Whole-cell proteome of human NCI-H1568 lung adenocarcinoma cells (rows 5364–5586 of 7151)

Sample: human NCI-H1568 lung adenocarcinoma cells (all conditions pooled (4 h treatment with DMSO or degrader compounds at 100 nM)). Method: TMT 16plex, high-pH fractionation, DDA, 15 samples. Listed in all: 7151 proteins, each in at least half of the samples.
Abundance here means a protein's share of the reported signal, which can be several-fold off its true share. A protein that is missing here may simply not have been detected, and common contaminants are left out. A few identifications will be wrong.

- Proton-coupled zinc antiporter SLC30A1 (SLC30A1) [25 ppm]
- BMP-2-inducible protein kinase (BMP2K) [25 ppm]
- Ubiquitin-conjugating enzyme E2 E3 (UBE2E3) [25 ppm]
- Synaptotagmin-7 (SYT7) [25 ppm]
- COX assembly mitochondrial protein homolog (CMC1) [25 ppm]
- Pregnancy-specific beta-1-glycoprotein 8 (PSG8) [25 ppm]
- Heme oxygenase 1 (HMOX1) [25 ppm]
- Vacuolar protein sorting-associated protein 37A (VPS37A) [25 ppm]
- Sterile alpha motif domain-containing protein 1 (SAMD1) [25 ppm]
- Inositol-pentakisphosphate 2-kinase (IPPK) [25 ppm]
- Transcriptional repressor NF-X1 (NFX1) [25 ppm]
- Transcription factor Jun (JUN) [25 ppm]
- Programmed cell death protein 4 (PDCD4) [25 ppm]
- N-alpha-acetyltransferase 38, NatC auxiliary subunit (NAA38) [25 ppm]
- Lysine-specific demethylase 5A (KDM5A) [25 ppm]
- Leucine-rich repeat protein SHOC-2 (SHOC2) [25 ppm]
- Zinc finger protein 800 (ZNF800) [25 ppm]
- Dual specificity protein kinase CLK3 (CLK3) [25 ppm]
- Paraneoplastic antigen Ma1 (PNMA1/MOAP1) [25 ppm]
- tRNA (adenine(58)-N(1))-methyltransferase, mitochondrial (TRMT61B) [25 ppm]
- E3 ubiquitin-protein ligase ZFP91 (ZFP91) [25 ppm]
- Protein arginine N-methyltransferase 9 (PRMT9) [25 ppm]
- Probable E3 ubiquitin-protein ligase HERC3 (HERC3) [25 ppm]
- Aldehyde dehydrogenase family 3 member B1 (ALDH3B1) [25 ppm]
- Solute carrier family 12 member 9 (SLC12A9) [25 ppm]
- Interferon-stimulated gene 20 kDa protein (ISG20) [25 ppm]
- NAD-dependent protein deacylase sirtuin-5, mitochondrial (SIRT5) [25 ppm]
- Leucine-rich repeat-containing protein 14 (LRRC14) [25 ppm]
- m7GpppN-mRNA hydrolase (DCP2) [25 ppm]
- Caspase-9 (CASP9) [25 ppm]
- Folylpolyglutamate synthase, mitochondrial (FPGS) [25 ppm]
- Trans-acting T-cell-specific transcription factor GATA-3 (GATA3) [25 ppm]
- Tetratricopeptide repeat protein 39C (TTC39C) [25 ppm]
- CCR4-NOT transcription complex subunit 6-like (CNOT6L) [25 ppm]
- GTPase KRas (KRAS) [25 ppm]
- Guanine nucleotide-binding protein subunit beta-like protein 1 (GNB1L) [25 ppm]
- COMM domain-containing protein 2 (COMMD2) [25 ppm]
- Bis(monoacylglycero)phosphate synthase CLN5 (CLN5) [25 ppm]
- Nuclear receptor 2C2-associated protein (NR2C2AP) [25 ppm]
- Molybdenum cofactor sulfurase (MOCOS) [25 ppm]
- G1/S-specific cyclin-E2 (CCNE2) [24 ppm]
- U6 snRNA-associated Sm-like protein LSm3 (LSM3) [24 ppm]
- Rab9 effector protein with kelch motifs (RABEPK) [24 ppm]
- Mitochondrial calcium uniporter regulator 1 (MCUR1) [24 ppm]
- A-kinase anchor protein 10, mitochondrial (AKAP10) [24 ppm]
- Endonuclease 8-like 1 (NEIL1) [24 ppm]
- Valine--tRNA ligase, mitochondrial (VARS2) [24 ppm]
- Osteopetrosis-associated transmembrane protein 1 (OSTM1) [24 ppm]
- Abscission/NoCut checkpoint regulator (ZFYVE19) [24 ppm]
- Large ribosomal subunit protein mL48 (MRPL48) [24 ppm]
- Pyroglutamyl-peptidase 1 (PGPEP1) [24 ppm]
- Spatacsin (SPG11) [24 ppm]
- Inositol hexakisphosphate kinase 1 (IP6K1) [24 ppm]
- U6 snRNA-associated Sm-like protein LSm1 (LSM1) [24 ppm]
- mRNA decay activator protein ZFP36L1 (ZFP36L1) [24 ppm]
- RAB7A-interacting MON1-CCZ1 complex subunit 1 (RIMOC1) [24 ppm]
- Tectonin beta-propeller repeat-containing protein 1 (TECPR1) [24 ppm]
- Cx9C motif-containing protein 4 (CMC4) [24 ppm]
- Protein phosphatase 1 regulatory subunit 37 (PPP1R37) [24 ppm]
- Zinc finger protein with KRAB and SCAN domains 1 (ZKSCAN1) [24 ppm]
- Bax inhibitor 1 (TMBIM6) [24 ppm]
- Peptide deformylase, mitochondrial (PDF) [24 ppm]
- H/ACA ribonucleoprotein complex non-core subunit NAF1 (NAF1) [24 ppm]
- DNA ligase 4 (LIG4) [24 ppm]
- Retinoblastoma-like protein 2 (RBL2) [24 ppm]
- Homeobox protein TGIF1 (TGIF1) [24 ppm]
- Stearoyl-CoA desaturase (SCD) [24 ppm]
- Ribonuclease P protein subunit p25-like protein (RPP25L) [24 ppm]
- Golgi reassembly-stacking protein 1 (GORASP1) [24 ppm]
- Cytochrome c oxidase assembly factor 6 homolog (COA6) [24 ppm]
- ADP/ATP translocase 1 (SLC25A4) [24 ppm]
- Intermediate filament family orphan 2 (IFFO2/IFFO1) [24 ppm]
- Mediator of RNA polymerase II transcription subunit 10 (MED10) [24 ppm]
- Large ribosomal subunit protein mL43 (MRPL43) [24 ppm]
- tRNA (cytidine(32)/guanosine(34)-2'-O)-methyltransferase (FTSJ1) [24 ppm]
- Microprocessor complex subunit DGCR8 (DGCR8) [24 ppm]
- Cip1-interacting zinc finger protein (CIZ1) [24 ppm]
- SEC14-like protein 2 (SEC14L2) [24 ppm]
- Pantothenate kinase 2, mitochondrial (PANK2) [24 ppm]
- E3 ubiquitin-protein ligase RNF169 (RNF169) [24 ppm]
- Chloride channel protein ClC-Kb (CLCNKB) [24 ppm]
- Probable N-acetyltransferase 14 (NAT14) [24 ppm]
- Myeloid leukemia factor 2 (MLF2) [24 ppm]
- Protein jagunal homolog 1 (JAGN1) [24 ppm]
- Probable fibrosin-1 (FBRS) [24 ppm]
- Patatin-like phospholipase domain-containing protein 4 (PNPLA4) [24 ppm]
- Mitochondrial ribosome-associated GTPase 1 (MTG1) [24 ppm]
- Large ribosomal subunit protein mL51 (MRPL51) [24 ppm]
- Frataxin, mitochondrial (FXN) [24 ppm]
- Apoptosis-stimulating of p53 protein 1 (PPP1R13B) [24 ppm]
- Kinesin-like protein KIF20B (KIF20B) [24 ppm]
- Pannexin-1 (PANX1) [24 ppm]
- Integrator complex subunit 15 (INTS15) [24 ppm]
- Ubiquitin carboxyl-terminal hydrolase 42 (USP42) [24 ppm]
- Sushi domain-containing protein 5 (SUSD5) [24 ppm]
- Legumain (LGMN) [24 ppm]
- Bifunctional UDP-N-acetylglucosamine 2-epimerase/N-acetylmannosamine kinase (GNE) [24 ppm]
- CYFIP-related Rac1 interactor A (CYRIA) [24 ppm]
- E3 ubiquitin-protein ligase Praja-2 (PJA2) [24 ppm]
- Rho guanine nucleotide exchange factor 11 (ARHGEF11) [24 ppm]
- Cytosolic arginine sensor for mTORC1 subunit 2 (CASTOR2) [24 ppm]
- Dystrobrevin beta (DTNB/DTNA) [23 ppm]
- Lysophospholipid acyltransferase 5 (LPCAT3) [23 ppm]
- RecQ-mediated genome instability protein 1 (RMI1) [23 ppm]
- Ubiquitin-conjugating enzyme E2 A (UBE2A) [23 ppm]
- U2 small nuclear ribonucleoprotein auxiliary factor 35 kDa subunit-related protein 2 (ZRSR2/ZRSR2P1) [23 ppm]
- CCAAT/enhancer-binding protein delta (CEBPD) [23 ppm]
- Ubiquitin-conjugating enzyme E2 variant 2 (UBE2V2) [23 ppm]
- Man(5)GlcNAc(2)-PP-dolichol translocation protein RFT1 (RFT1) [23 ppm]
- NADH dehydrogenase [ubiquinone] 1 alpha subcomplex subunit 3 (NDUFA3) [23 ppm]
- Signal-transducing adaptor protein 2 (STAP2) [23 ppm]
- Pygopus homolog 2 (PYGO2) [23 ppm]
- NEDD8 ultimate buster 1 (NUB1) [23 ppm]
- Putative Polycomb group protein ASXL2 (ASXL2) [23 ppm]
- Sp110 nuclear body protein (SP110) [23 ppm]
- E3 ubiquitin-protein ligase RNF170 (RNF170) [23 ppm]
- Ribonuclease P protein subunit p14 (RPP14) [23 ppm]
- AP-4 complex subunit beta-1 (AP4B1) [23 ppm]
- Lymphocyte function-associated antigen 3 (CD58) [23 ppm]
- Kelch-like protein 11 (KLHL11) [23 ppm]
- Geminin (GMNN) [23 ppm]
- Zinc finger protein 787 (ZNF787) [23 ppm]
- Dynein light chain 2, cytoplasmic (DYNLL2) [23 ppm]
- Sphingomyelin synthase-related protein 1 (SAMD8) [23 ppm]
- Transmembrane protein 41A (TMEM41A) [23 ppm]
- Sorting nexin-30 (SNX30) [23 ppm]
- Centrosomal protein of 85 kDa (CEP85) [23 ppm]
- Ubiquitin carboxyl-terminal hydrolase BAP1 (BAP1) [23 ppm]
- Vezatin (VEZT) [23 ppm]
- H(+)/Cl(-) exchange transporter 3 (CLCN3) [23 ppm]
- Intraflagellar transport protein 25 homolog (IFT25) [23 ppm]
- Distal membrane-arm assembly complex protein 2 (DMAC2) [23 ppm]
- NADH dehydrogenase [ubiquinone] iron-sulfur protein 7, mitochondrial (NDUFS7) [23 ppm]
- Casein kinase I isoform gamma-3 (CSNK1G3) [23 ppm]
- DDB1- and CUL4-associated factor 10 (DCAF10) [23 ppm]
- rRNA methyltransferase 3, mitochondrial (MRM3) [23 ppm]
- Phosphatidylcholine:ceramide cholinephosphotransferase 1 (SGMS1) [23 ppm]
- Mis18-binding protein 1 (MIS18BP1) [23 ppm]
- CD99 antigen-like protein 2 (CD99L2) [23 ppm]
- FRAS1-related extracellular matrix protein 1 (FREM1) [23 ppm]
- Acyl-CoA dehydrogenase family member 11 (ACAD11) [23 ppm]
- Armadillo-like helical domain-containing protein 3 (ARMH3) [23 ppm]
- E3 ubiquitin-protein ligase TRIM65 (TRIM65) [23 ppm]
- F-box/WD repeat-containing protein 11 (FBXW11) [23 ppm]
- Zinc finger and BTB domain-containing protein 10 (ZBTB10) [23 ppm]
- tRNA wybutosine-synthesizing protein 3 homolog (TYW3) [23 ppm]
- 5-cytosine rRNA methyltransferase NSUN4 (NSUN4) [23 ppm]
- Ferrochelatase, mitochondrial (FECH) [23 ppm]
- Cyclin-C (CCNC) [23 ppm]
- Macrophage-capping protein (CAPG) [23 ppm]
- Transforming growth factor-beta-induced protein ig-h3 (TGFBI) [23 ppm]
- Peptidyl-prolyl cis-trans isomerase FKBP11 (FKBP11) [23 ppm]
- Phosphatidylinositol-3,5-bisphosphate 3-phosphatase MTMR14 (MTMR14) [23 ppm]
- Eukaryotic translation initiation factor 2-alpha kinase 3 (EIF2AK3) [23 ppm]
- Glucose-6-phosphate exchanger SLC37A4 (SLC37A4) [23 ppm]
- V-set and transmembrane domain-containing protein 2-like protein (VSTM2L) [23 ppm]
- Zinc finger protein 655 (ZNF655) [23 ppm]
- Protein O-mannose kinase (POMK) [23 ppm]
- Unconventional prefoldin RPB5 interactor 1 (URI1) [23 ppm]
- Cytoplasmic tRNA 2-thiolation protein 2 (CTU2) [23 ppm]
- Calcium load-activated calcium channel (TMCO1) [23 ppm]
- TOM1-like protein 2 (TOM1L2) [23 ppm]
- Chromodomain-helicase-DNA-binding protein 9 (CHD9) [23 ppm]
- Nucleolar and spindle-associated protein 1 (NUSAP1) [23 ppm]
- Magnesium transporter MRS2 homolog, mitochondrial (MRS2) [23 ppm]
- EGF-containing fibulin-like extracellular matrix protein 1 (EFEMP1) [23 ppm]
- Voltage-dependent calcium channel subunit alpha-2/delta-1 (CACNA2D1) [23 ppm]
- BolA-like protein 3 (BOLA3) [23 ppm]
- Intermembrane lipid transfer protein VPS13D (VPS13D) [23 ppm]
- N-acetyllactosaminide beta-1,3-N-acetylglucosaminyltransferase 3 (B3GNT3) [22 ppm]
- Coiled-coil domain-containing protein 85C (CCDC85C) [22 ppm]
- Putative RNA polymerase II subunit B1 CTD phosphatase RPAP2 (RPAP2) [22 ppm]
- Large ribosomal subunit protein uL23m (MRPL23) [22 ppm]
- Fibrosin-1-like protein (FBRSL1) [22 ppm]
- Inhibitor of growth protein 1 (ING1) [22 ppm]
- Epoxide hydrolase 4 (EPHX4) [22 ppm]
- Fatty-acid amide hydrolase 1 (FAAH) [22 ppm]
- Histone H3.3 (H3-3A) [22 ppm]
- TAF6-like RNA polymerase II p300/CBP-associated factor-associated factor 65 kDa subunit 6L (TAF6L) [22 ppm]
- FAD-linked sulfhydryl oxidase ALR (GFER) [22 ppm]
- E3 ubiquitin-protein ligase ZNRF2 (ZNRF2) [22 ppm]
- E3 ubiquitin-protein ligase RNF181 (RNF181) [22 ppm]
- UDP-glucose:glycoprotein glucosyltransferase 2 (UGGT2) [22 ppm]
- LIM domain kinase 1 (LIMK1) [22 ppm]
- Vesicle transport protein USE1 (USE1) [22 ppm]
- Small EDRK-rich factor 2 (SERF2) [22 ppm]
- 5-taurinomethyluridine-[tRNA] synthase subunit GTPB3, mitochondrial (GTPBP3) [22 ppm]
- Solute carrier family 23 member 2 (SLC23A2) [22 ppm]
- WD repeat-containing protein 41 (WDR41) [22 ppm]
- Synaptotagmin-1 (SYT1) [22 ppm]
- Bridge-like lipid transfer protein family member 2 (BLTP2) [22 ppm]
- Guanidinoacetate N-methyltransferase (GAMT) [22 ppm]
- Monoacylglycerol lipase ABHD2 (ABHD2) [22 ppm]
- Integral membrane protein GPR180 (GPR180) [22 ppm]
- Protein FosB (FOSB) [22 ppm]
- Transcription factor E2-alpha (TCF3) [22 ppm]
- EH domain-containing protein 3 (EHD3) [22 ppm]
- von Hippel-Lindau disease tumor suppressor (VHL) [22 ppm]
- REST corepressor 3 (RCOR3) [22 ppm]
- Protein canopy homolog 4 (CNPY4) [22 ppm]
- Proline-rich AKT1 substrate 1 (AKT1S1) [22 ppm]
- F-box only protein 30 (FBXO30) [22 ppm]
- Serine/threonine-protein kinase MRCK alpha (CDC42BPA) [22 ppm]
- Telomerase Cajal body protein 1 (WRAP53) [22 ppm]
- Histone deacetylase complex subunit SAP130 (SAP130) [22 ppm]
- Casein kinase I isoform delta (CSNK1D) [22 ppm]
- Protein O-glucosyltransferase 2 (POGLUT2) [22 ppm]
- Ubiquitin carboxyl-terminal hydrolase 34 (USP34) [22 ppm]
- PAX-interacting protein 1 (PAXIP1) [22 ppm]
- Growth hormone-regulated TBC protein 1 (GRTP1) [22 ppm]
- Uroporphyrinogen-III synthase (Mgu) [22 ppm]
- V-type proton ATPase subunit F (ATP6V1F) [22 ppm]
- Transmembrane protein 106B (TMEM106B) [22 ppm]
- UPF0711 protein C18orf21 (C18orf21) [22 ppm]
- Molybdopterin synthase catalytic subunit (MOCS2) [22 ppm]
- Cadherin EGF LAG seven-pass G-type receptor 1 (CELSR1) [22 ppm]
- Zinc finger MYM-type protein 1 (ZMYM1) [22 ppm]
- Small ubiquitin-related modifier 1 (SUMO1) [22 ppm]
- Trafficking protein particle complex subunit 11 (TRAPPC11) [22 ppm]
- SPRY domain-containing protein 7 (SPRYD7) [22 ppm]
- Eukaryotic translation initiation factor 2-alpha kinase 1 (EIF2AK1) [22 ppm]
- Protein FAM83D (FAM83D) [22 ppm]
- Vesicle transport protein SFT2C (SFT2D3) [22 ppm]